**Drosophila melanogaster Peptidoglycan-recognition protein SC2 (PGRP-SC2) [Q9V4X2]**

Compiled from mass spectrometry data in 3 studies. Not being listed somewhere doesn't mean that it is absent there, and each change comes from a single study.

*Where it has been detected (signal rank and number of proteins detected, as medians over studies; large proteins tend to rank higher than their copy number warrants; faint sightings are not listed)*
• larva | #2400 of 5100 (2 studies, 2300 to 2600)
• prepupa | #4100 of 6900 (1 study)

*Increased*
• POLγ exonuclease-deficient mtDNA mutator vs tamas wild-type control, in whole third instar Drosophila melanogaster larvae: 1.9x (n=4)
• heterozygous tim14 mutation vs mtDNA mutator alone, in whole third instar Drosophila melanogaster larvae: 2.2x (n=4)
• Lsp2 knockdown vs control, in Drosophila melanogaster prepupae: 28x (n=6)

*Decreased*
• P. entomophila infection (6 h) vs uninfected, in dissected guts of adult male Drosophila melanogaster: quantified only in male uninfected (n=5)
• P. entomophila infection (16 h) vs uninfected, in dissected guts of adult female Drosophila melanogaster: 2.6x (n=5)